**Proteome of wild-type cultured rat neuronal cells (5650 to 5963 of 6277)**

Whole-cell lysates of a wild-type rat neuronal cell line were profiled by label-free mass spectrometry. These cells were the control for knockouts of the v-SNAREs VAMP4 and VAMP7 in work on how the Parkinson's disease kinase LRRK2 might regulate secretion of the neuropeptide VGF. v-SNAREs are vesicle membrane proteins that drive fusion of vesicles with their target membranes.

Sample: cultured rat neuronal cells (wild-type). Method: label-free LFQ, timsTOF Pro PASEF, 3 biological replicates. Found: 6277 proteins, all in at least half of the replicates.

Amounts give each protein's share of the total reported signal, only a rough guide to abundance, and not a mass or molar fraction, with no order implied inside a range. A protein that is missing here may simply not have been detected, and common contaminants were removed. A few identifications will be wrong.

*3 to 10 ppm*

| Gene | Accession | Protein name |
| --- | --- | --- |
| Abcc10 | D3ZX04 | ATP-binding cassette sub-family C member 10 |
| Abitram | D4AE08 | Protein Abitram |
| Abtb1 | Q5XIU1 | Ankyrin repeat and BTB/POZ domain-containing protein 1 |
| Acbd4 | Q6DGF9 | Acyl-CoA-binding domain-containing protein 4 |
| Adam23 | D3ZT36 | ADAM metallopeptidase domain 23 |
| Adarb1 | P51400 | Double-stranded RNA-specific editase 1 |
| Adcy3 | P21932 | Adenylate cyclase type 3 |
| Adssl1 | M0R629 | Adenylosuccinate synthetase isozyme 1 |
| Agpat3 | G3V648 | 1-acylglycerol-3-phosphate O-acyltransferase 3 |
| Agpat4 | Q924S1 | 1-acyl-sn-glycerol-3-phosphate acyltransferase delta |
| Akap11 | D3ZS99 | A-kinase anchoring protein 11 |
| Aldh1l2 | D3ZTP0 | 10-formyltetrahydrofolate dehydrogenase |
| Aloxe3 | D3ZKX9 | Hydroperoxide isomerase ALOXE3 |
| Amer2 | A0A0G2JWK6 | APC membrane recruitment protein 2 |
| Anapc10 | B5DEP3 | Anaphase-promoting complex subunit 10 |
| Ankrd27 | A0A0G2K7U7 | Ankyrin repeat domain 27 |
| Ankrd52 | D4ACT4 | Ankyrin repeat domain 52 |
| Arhgap22 | A0A0G2JTT7 | Rho GTPase activating protein 22 |
| Arhgap23 | F1M2D4 | Rho GTPase activating protein 23 |
| Arhgef16 | B2GUW2 | LOC687105 protein |
| Atg4a | B1H274 | Cysteine protease |
| B3galnt1 | Q6AY39 | UDP-GalNAc:beta-1,3-N-acetylgalactosaminyltransferase 1 |
| Bacc1 | B0BNM4 | BPTF-associated chromatin complex component 1 |
| Bace1 | P56819 | Beta-secretase 1 |
| Bbs4 | D4A8B1 | Bardet-Biedl syndrome 4 |
| Bckdk | Q00972 | Branched-chain alpha-ketoacid dehydrogenase kinase |
| Bloc1s3 | D4A3V6 | Biogenesis of lysosome-related organelles complex 1 subunit 3 |
| Bltp3b | M0R8V0 | Bridge-like lipid transfer protein family member 3B |
| Brsk1 | B2DD29 | Serine/threonine-protein kinase BRSK1 |
| Brsk2 | D3ZML2 | Serine/threonine-protein kinase BRSK2 |
| Bsdc1 | D4A3M7 | BSD domain containing 1 |
| Btd | Q5FVF9 | Biotinidase |
| Carnmt1 | Q5BJZ6 | Carnosine N-methyltransferase |
| Casc3 | Q8K3X0 | Protein CASC3 |
| Casd1 | M0R6Q0 | N-acetylneuraminate (7)9-O-acetyltransferase |
| Cbx6 | Q5M9G4 | Chromobox homolog 6 |
| Ccndbp1 | Q5BK06 | Cyclin-D1-binding protein 1 |
| Cdc42bpg | D3Z837 | Non-specific serine/threonine protein kinase |
| Cdc42ep3 | Q0VGK8 |  |
| Cdh1 | Q9R0T4 | Cadherin-1 |
| Celf5 | D4A8V0 | CUGBP, Elav-like family member 5 |
| Cep131 | D4AEL8 | Centrosomal protein 131 |
| Cetn3 | G3V821 | Centrin-3 |
| Chaf1b | Q4V8B4 | Chromatin assembly factor 1 subunit B |
| Chrna3 | P04757 | Neuronal acetylcholine receptor subunit alpha-3 |
| Chtf18 | D4AC99 | Chromosome transmission fidelity factor 18 |
| Clk3 | Q63117 | Dual specificity protein kinase CLK3 |
| Clstn3 | Q8R553 | Calsyntenin-3 |
| Cnn2 | D3ZRX9 | Calponin |
| Cox16 | D3Z8B0 | Cytochrome c oxidase assembly protein COX16 homolog, mitochondrial |
| Crh | P01143 | Corticoliberin |
| Cry2 | Q923I8 | Cryptochrome-2 |
| Cryz | Q6AYT0 | Quinone oxidoreductase |
| Cuedc1 | Q5PQP8 | CUE domain containing 1 |
| Cwc22 | F1LY38 | Pre-mRNA-splicing factor CWC22 homolog |
| Cwc25 | G3V6I3 | CWC25 spliceosome-associated protein homolog |
| Cxhxorf38 | B1WBZ6 | RGD1565685 protein |
| Cyp4f17 | D4AB65 | Cytochrome P450, family 4, subfamily f, polypeptide 39 |
| Dcxr | Q920P0 | L-xylulose reductase |
| Ddx56 | Q6AYT6 | RNA helicase |
| Decr2 | Q9Z2M4 | Peroxisomal 2,4-dienoyl-CoA reductase [(3E)-enoyl-CoA-producing] |
| Dnajb14 | A0A0G2JTM9 | DnaJ homolog subfamily B member 14 |
| Dnajc15 | D3ZCM4 | DnaJ heat shock protein family (Hsp40) member C15 |
| Dnajc17 | D3ZSC8 | DnaJ homolog subfamily C member 17 |
| Dnttip1 | Q91Y53 | Deoxynucleotidyltransferase terminal-interacting protein 1 |
| Dock6 | A0A0G2KAH4 | Dedicator of cytokinesis 6 |
| Dph1 | B2RYK2 | 2-(3-amino-3-carboxypropyl)histidine synthase subunit 1 |
| Drosha | E9PTR3 | Ribonuclease 3 |
| Dsn1 | Q4V7C0 |  |
| Dus1l | Q8K582 | tRNA-dihydrouridine(16/17) synthase [NAD(P)(+)]-like |
| Dvl2 | D3ZB71 | Dishevelled segment polarity protein 2 |
| Dvl3 | D4ADV8 | Dishevelled segment polarity protein 3 |
| Efs | B1WBZ1 | Embryonal Fyn-associated substrate |
| Eif1ad | Q5RKI6 | Probable RNA-binding protein EIF1AD |
| Eif4ebp2 | Q497A9 |  |
| Elmod1 | D3ZDJ3 | ELMO domain containing 1 |
| Elovl6 | Q920L6 | Very long chain fatty acid elongase 6 |
| Elp4 | F1M086 | Elongator complex protein 4 |
| Elp6 | B2RYG8 | Elongator complex protein 6 |
| Emg1 | D3ZDS4 | 18S rRNA (pseudouridine(1248)-N1)-methyltransferase |
| Eral1 | Q5EBA0 | GTPase Era, mitochondrial |
| Ercc1 | D3ZAQ9 | ERCC excision repair 1, endonuclease non-catalytic subunit |
| Esrp2 | B2RYJ8 | Epithelial splicing regulatory protein 2 |
| Evi5 | D3ZJN9 | Ecotropic viral integration site 5 |
| Extl3 | Q9JMA8 |  |
| Eya3 | D3ZHX6 | Eyes absent homolog |
| Fah | P25093 | Fumarylacetoacetase |
| Fam171a2 | D3ZT47 | Family with sequence similarity 171, member A2 |
| Fbxo21 | F1M5Q6 | F-box protein 21 |
| Fem1a | Q4V890 | Protein fem-1 homolog A |
| Fmnl3 | A0A0G2JXC2 | Formin-like 3 |
| Fnbp4 | F1MAK1 | Formin binding protein 4 |
| Frmd5 | F1LT14 | FERM domain containing 5 |
| Garnl3 | A0A0G2JX90 | GTPase activating Rap/RanGAP domain-like 3 |
| Gata2 | Q924Y4 | Endothelial transcription factor GATA-2 |
| Gemin8 | Q6AY77 | GEM (Nuclear organelle) associated protein 8 |
| Gnl2 | Q4KLJ3 | Nucleolar GTP-binding protein 2 |
| Gnptg | Q4G066 | N-acetylglucosamine-1-phosphotransferase subunit gamma |
| Gpatch4 | Q566R3 | G patch domain-containing protein 4 |
| Gprc5c | Q3KRC4 | G-protein coupled receptor family C group 5 member C |
| Gpt2 | A0A0G2JV84 | alanine transaminase |
| Grin1 | P35439 | Glutamate receptor ionotropic, NMDA 1 |
| Grk5 | Q62833 | G protein-coupled receptor kinase 5 |
| Gtpbp4 | M0R623 | Nucleolar GTP-binding protein 1 |
| H2afy2 | B1WC28 | Core histone macro-H2A |
| Haus5 | D4AB06 | HAUS augmin-like complex, subunit 5 |
| Herpud2 | Q66HH4 | Homocysteine-responsive endoplasmic reticulum-resident ubiquitin-like domain member 2 protein |
| Hgh1 | Q6AY79 | Protein HGH1 homolog |
| Hoga1 | D4A2K1 | 4-hydroxy-2-oxoglutarate aldolase, mitochondrial |
| Hoxc6 | G3V841 | Homeo box C6 |
| Ift122 | A0A0G2JZL6 | Intraflagellar transport protein 122 homolog |
| Ift25 | B1WC57 | Intraflagellar transport 25 |
| Ift46 | Q6AXQ9 | Intraflagellar transport protein 46 homolog |
| Ik | Q66HG8 | Protein Red |
| Inpp5a | D3ZZX1 | Inositol polyphosphate-5-phosphatase A |
| Insr | P15127 | Insulin receptor |
| Itprid2 | D3ZLC3 | ITPR interacting domain containing 2 |
| Jmjd1c | F1LMK8 | Jumonji domain containing 1C |
| Jmy | M0R8J3 | Junction mediating and regulatory protein, p53 cofactor |
| Kat7 | Q810T5 | Histone acetyltransferase KAT7 |
| Kdelr2 | Q5U305 | ER lumen protein-retaining receptor 2 |
| Kdm6a | V9GWQ7 | [histone H3]-trimethyl-L-lysine(27) demethylase |
| Kif1b | O88658 | Kinesin-like protein KIF1B |
| Kif3c | O55165 | Kinesin-like protein KIF3C |
| Kti12 | Q5I0L7 | Protein KTI12 homolog |
| Kxd1 | Q5M853 | KxDL motif-containing protein 1 |
| Lage3 | D3ZPW6 |  |
| Lats1 | F1M2K4 | non-specific serine/threonine protein kinase |
| Lcp1 | Q5XI38 | Lymphocyte cytosolic protein 1 |
| Lmo3 | Q99MB5 | LIM domain only protein 3 |
| Lrp8 | D3ZE75 | LDL receptor related protein 8 |
| Lrrc41 | Q5M9H1 | Leucine-rich repeat-containing protein 41 |
| Lrrc49 | B1H239 | Leucine-rich repeat-containing protein 49 |
| Lrrfip1 | Q66HF9 | Leucine-rich repeat flightless-interacting protein 1 |
| Ltbp4 | D4A917 | Latent-transforming growth factor beta-binding protein 4 |
| Lyn | Q07014 | Tyrosine-protein kinase Lyn |
| Lysmd1 | Q5HZA4 | LysM and putative peptidoglycan-binding domain-containing protein 1 |
| Map3k1 | Q62925 | Mitogen-activated protein kinase kinase kinase 1 |
| Map3k2 | F1M9D0 | mitogen-activated protein kinase kinase kinase |
| Mapkap1 | Q6AYF1 | Target of rapamycin complex 2 subunit MAPKAP1 |
| Mastl | D4A355 | Serine/threonine-protein kinase greatwall |
| Mboat1 | F1LV18 | Membrane bound O-acyltransferase domain containing 1 |
| Mbtps1 | Q9WTZ3 | Membrane-bound transcription factor site-1 protease |
| Mcm3ap | D3ZTA3 | Germinal-center associated nuclear protein |
| Med20 | Q5XIE9 | Mediator of RNA polymerase II transcription subunit 20 |
| Med6 | B0BNE1 | Mediator of RNA polymerase II transcription subunit 6 |
| Mga | D3ZMQ0 | MAX gene-associated protein |
| Mkln1 | Q99PV3 | Muskelin |
| Mmp10 | P07152 | Stromelysin-2 |
| Mnt | A0A0U1RRY7 | Max-binding protein MNT |
| Mocs2 | Q6AY59 | Molybdopterin synthase catalytic subunit |
| Morc3 | A0A096MIX0 | MORC family CW-type zinc finger 3 |
| Msh2 | P54275 | DNA mismatch repair protein Msh2 |
| Msrb3 | D4A650 | Peptide-methionine (R)-S-oxide reductase |
| Mterf2 | Q5XIE2 | Transcription termination factor 2, mitochondrial |
| Mtm1 | Q6AXQ4 | Myotubularin |
| Mtmr12 | Q5FVM6 | Myotubularin-related protein 12 |
| Mtr | Q9Z2Q4 | Methionine synthase |
| Myo9a | Q9Z1N3 | Unconventional myosin-IXa |
| Naa40 | D3ZZQ5 | N-alpha-acetyltransferase 40 |
| Nab2 | D4A4F4 | Ngfi-A binding protein 2 |
| Nbr1 | Q501R9 | Next to BRCA1 gene 1 protein |
| Ncapg2 | D4AAL2 | Non-SMC condensin II complex, subunit G2 |
| Ndufa3 | A0A0G2KAA3 | NADH dehydrogenase [ubiquinone] 1 alpha subcomplex subunit 3 |
| Ndufb8 | B2RYS8 | NADH dehydrogenase [ubiquinone] 1 beta subcomplex subunit 8, mitochondrial |
| Nfatc3 | A0A0G2JTY4 | Nuclear factor of activated T-cells, cytoplasmic 3 |
| Nfx1 | Q4V7B3 | Nuclear transcription factor, X-box binding 1 |
| Nfya | P18576 | Nuclear transcription factor Y subunit alpha |
| Nfyc | Q62725 | Nuclear transcription factor Y subunit gamma |
| Noa1 | Q5XHZ7 | MMR_HSR1 domain containing protein RGD1359460 |
| Noc3l | D4AB23 | Nucleolar complex protein 3 homolog |
| Nol11 | A0A0G2K1A9 | Nucleolar protein 11 |
| Nol12 | Q5D1Z3 | Nucleolar protein 12 |
| Nop2 | D4ACW1 | Nucleolar protein 1 |
| Nprl3 | A0A0G2K0K3 | GATOR complex protein NPRL3 |
| Nrf1 | A0A0G2KA43 | Nuclear respiratory factor 1 |
| Nsd1 | D4AA06 | Histone-lysine N-methyltransferase |
| Nsun6 | B1WC69 | NOP2/Sun RNA methyltransferase 6 |
| Orai1 | Q5M848 | Calcium release-activated calcium channel protein 1 |
| Osgepl1 | Q4V7F3 | tRNA N6-adenosine threonylcarbamoyltransferase, mitochondrial |
| P3h4 | Q64375 | Endoplasmic reticulum protein SC65 |
| Paat | Q5XI46 | ATPase PAAT |
| Parm1 | Q6P9X9 | Prostate androgen-regulated mucin-like protein 1 homolog |
| Parp16 | Q5U2Q4 | Protein mono-ADP-ribosyltransferase PARP16 |
| Pcbd2 | M0RCX0 | Thioredoxin domain containing 15 |
| Pde3b | Q63085 | cGMP-inhibited 3',5'-cyclic phosphodiesterase 3B |
| Pex11a | O70597 | Peroxisomal membrane protein 11A |
| Pex5 | Q2M2R8 | Peroxisomal targeting signal 1 receptor |
| Pex7 | Q498S5 | Peroxisomal targeting signal 2 receptor |
| Phkg2 | P31325 | Phosphorylase b kinase gamma catalytic chain, liver/testis isoform |
| Phykpl | A0A0G2KB65 | 5-phosphohydroxy-L-lysine phospho-lyase |
| Pias1 | A9UK05 | Protein inhibitor of activated STAT-1 |
| Pik3r2 | Q63788 | Phosphatidylinositol 3-kinase regulatory subunit beta |
| Pkp1 | D3ZY51 | Plakophilin-1 |
| Plekha1 | A1A5P7 | Pleckstrin homology domain containing A1 |
| Plk1 | Q62673 | Serine/threonine-protein kinase PLK1 |
| Pm20d2 | D4AAB5 | Xaa-Arg dipeptidase |
| Ppp2r2c | P97888 | Serine/threonine-protein phosphatase 2A 55 kDa regulatory subunit B gamma isoform |
| Pptc7 | D4A520 | Protein phosphatase |
| Prkaa2 | Q09137 | 5'-AMP-activated protein kinase catalytic subunit alpha-2 |
| Prpf40b | F1LTJ8 | Pre-mRNA-processing factor 40 homolog B |
| Ptrh1 | D3ZI43 | peptidyl-tRNA hydrolase |
| Pum3 | Q562C7 | Pumilio homolog 3 |
| Pus3 | B0BN58 | tRNA pseudouridine synthase |
| Pusl1 | A0A0G2K730 | tRNA pseudouridine synthase |
| Q6AXM9 | Q6AXM9 | RNA ligase 1 |
| Q71DI1 | Q71DI1 | Dermcidin |
| Qrsl1 | Q5FWT5 | Glutamyl-tRNA(Gln) amidotransferase subunit A, mitochondrial |
| Rab11fip5 | A0A0G2K4A0 | Rab11 family-interacting protein 5 |
| Rab5if | Q5FVK9 | RAB5 interacting factor |
| Racgap1 | B2GV02 | Rac GTPase-activating protein 1 |
| Rad1 | D3ZC52 | Cell cycle checkpoint protein RAD1 |
| Rap1gap2 | A0A0G2K0S7 | RAP1 GTPase activating protein 2 |
| Rb1cc1 | D3ZHK4 | RB1-inducible coiled-coil protein 1 |
| Rc3h2 | D3ZBM2 | RING-type E3 ubiquitin transferase |
| Rcbtb2 | Q6P798 | RCC1 and BTB domain-containing protein 2 |
| Rfesd | D3ZF58 | Rieske domain-containing protein |
| Rfng | Q9R1U9 | Beta-1,3-N-acetylglucosaminyltransferase radical fringe |
| Rgl3 | D3Z832 |  |
| Rhobtb3 | D3ZW90 | Rho-related BTB domain-containing protein 3 |
| Ric8b | Q80ZG0 | Chaperone Ric-8B |
| Rif1 | A0A0G2KB73 | Replication timing regulatory factor 1 |
| Ring1 | Q6MGB6 | E3 ubiquitin-protein ligase RING1 |
| Riok1 | A0A0G2K5L3 | Serine/threonine-protein kinase RIO1 |
| Ripk2 | G3V783 | Receptor-interacting serine/threonine-protein kinase 2 |
| Rmdn2 | Q498D5 | Regulator of microtubule dynamics protein 2 |
| Rnf216 | D3ZU60 | Ring finger protein 216 |
| Robo1 | O55005 | Roundabout homolog 1 |
| Scap | A2RRU4 | Sterol regulatory element-binding protein cleavage-activating protein |
| Secisbp2 | Q9QX72 | Selenocysteine insertion sequence-binding protein 2 |
| Sephs2 | A1A5S4 |  |
| Sh2d3c | A0A0G2JYH7 | SH2 domain containing 3C |
| Sigmar1 | Q9R0C9 | Sigma non-opioid intracellular receptor 1 |
| Sik2 | Q3LRT3 | non-specific serine/threonine protein kinase |
| Sirt3 | C6ZII9 | NAD-dependent protein deacetylase |
| Slc12a7 | Q5RK27 | Solute carrier family 12 member 7 |
| Slc22a15 | D4A271 | Solute carrier family 22, member 15 |
| Slc22a23 | B0BNI9 | Slc22a23 protein |
| Slc23a2 | Q9WTW8 | Solute carrier family 23 member 2 |
| Slc29a3 | Q80WK7 | Equilibrative nucleoside transporter 3 |
| Slc4a2 | P23347 | Anion exchange protein 2 |
| Slc66a2 | Q5M880 | Solute carrier family 66 member 2 |
| Slc6a8 | P28570 | Sodium- and chloride-dependent creatine transporter 1 |
| Smarca1 | D3ZIE5 | SWI/SNF related, matrix associated, actin dependent regulator of chromatin, subfamily a, member 1 |
| Smndc1 | Q4QQU6 | Survival of motor neuron-related-splicing factor 30 |
| Snap23 | O70377 | Synaptosomal-associated protein 23 |
| Snap47 | Q6P6S0 | Synaptosomal-associated protein 47 |
| Snx19 | D3ZXB9 | Sorting nexin 19 |
| Sp3 | A0A0G2K5M1 | Sp3 transcription factor |
| St6galnac2 | Q6ZYN8 | alpha-N-acetylgalactosaminide alpha-2,6-sialyltransferase |
| St7 | Q2IBD0 | Suppressor of tumorigenicity 7 protein |
| St7l | Q68FW3 | Suppressor of tumorigenicity 7 protein-like |
| Stc2 | Q9R0K8 | Stanniocalcin-2 |
| Stk32c | D4A3D9 | Serine/threonine-protein kinase 32C |
| Suds3 | M0RBT5 | SDS3 homolog, SIN3A corepressor complex component |
| Syf2 | Q4QRB2 | Pre-mRNA-splicing factor SYF2 |
| Taf12 | B0BMY3 | Transcription initiation factor TFIID subunit 12 |
| Taf6l | B5DF37 | TAF6-like RNA polymerase II p300/CBP-associated factor-associated factor 65 kDa subunit 6L |
| Taf7 | B0BN78 | TATA-box binding protein associated factor 7 |
| Tdp1 | Q4G056 | Tyrosyl-DNA phosphodiesterase 1 |
| Telo2 | D3ZQ30 | Telomere length regulation protein TEL2 homolog |
| Thoc1 | Q6TUH4 | THO complex subunit 1 |
| Thoc5 | Q68FX7 | THO complex subunit 5 homolog |
| Thoc7 | A0A0G2K0L6 | THO complex subunit 7 |
| Thyn1 | Q6P3E0 | Thymocyte nuclear protein 1 |
| Tigar | Q566D2 | RCG30218, isoform CRA_b |
| Tjp3 | D3Z8G7 | Tight junction protein 3 |
| Tk2 | D3ZGQ2 | Thymidine kinase 2, mitochondrial |
| Tmem131 | F1M5G8 | Transmembrane protein 131 |
| Tmem135 | Q5U4F4 | Transmembrane protein 135 |
| Tmem231 | Q5FVM1 | Transmembrane protein 231 |
| Tmem62 | D3ZIW4 | Transmembrane protein 62 |
| Tnrc6c | D3ZRA6 | Trinucleotide repeat containing adaptor 6C |
| Tp53bp2 | F1M5H6 | Tumor protein p53 binding protein, 2 |
| Tpd52l1 | Q499Q2 | Tumor protein D52-like 1 |
| Tpst1 | Q3KR92 | Protein-tyrosine sulfotransferase 1 |
| Traf2 | B5DFH7 | TNF receptor-associated factor |
| Trak2 | Q8R2H7 | Trafficking kinesin-binding protein 2 |
| Triobp | A0A0G2K6B2 | TRIO and F-actin binding protein |
| Trmt13 | B2GV29 | tRNA:m(4)X modification enzyme TRM13 |
| Trmt2a | Q5XIQ6 |  |
| Tspan15 | B0BN23 | Tetraspanin |
| Tspan33 | D3Z967 | Tetraspanin |
| Tspyl4 | Q66H46 |  |
| Ttc21b | D4A333 | Tetratricopeptide repeat protein 21B |
| Tut1 | Q3MHT4 | Speckle targeted PIP5K1A-regulated poly(A) polymerase |
| Tysnd1 | B1H261 | Peroxisomal leader peptide-processing protease |
| Ubac2 | F1LQF5 | Ubiquitin-associated domain-containing protein 2 |
| Ulk3 | D3ZHP7 | Serine/threonine-protein kinase ULK3 |
| Unc119 | Q62885 | Protein unc-119 homolog A |
| Unkl | D4A3S7 | Unk like zinc finger |
| Utp14a | Q499R2 | UTP14, U3 small nucleolar ribonucleoprotein, homolog A (Yeast) |
| Utp20 | F1LXT3 | UTP20 small subunit processome component |
| Utp6 | F1M805 | UTP6 small subunit processome component |
| Vars2 | Q6MG21 | Valine--tRNA ligase, mitochondrial |
| Vwa1 | Q642A6 | von Willebrand factor A domain-containing protein 1 |
| Wdr3 | D4A106 | WD repeat domain 3 |
| Wdr41 | B2RYI7 | WD repeat-containing protein 41 |
| Wdr46 | Q6MGC3 | WD repeat-containing protein 46 |
| Wdr76 | D3ZJT1 | WD repeat-containing protein 76 |
| Wee1 | Q63802 | Wee1-like protein kinase |
| Wnk2 | D3ZMJ7 | non-specific serine/threonine protein kinase |
| Wwp2 | B4F767 | E3 ubiquitin-protein ligase |
| Xpr1 | G3V602 | Solute carrier family 53 member 1 |
| Yipf2 | Q5XIT3 | Protein YIPF2 |
| Yju2 | A2VD11 | Splicing factor YJU2 |
| Zc3h11a | Q0ZFS5 | Uncharacterized protein |
| Zdhhc17 | E9PTT0 | Palmitoyltransferase ZDHHC17 |
| Zfp219 | Q66H48 |  |
| Zfp334 | D3ZDM8 | Zinc finger protein 334 |
| Zfp62 | A0A0G2K5I8 | Zinc finger protein 62 |
| Zfp800 | D3ZPQ4 | Zinc finger protein 800 |
| Zfr2 | D4A148 |  |
| Zmynd8 | A8C4G9 | Spikar |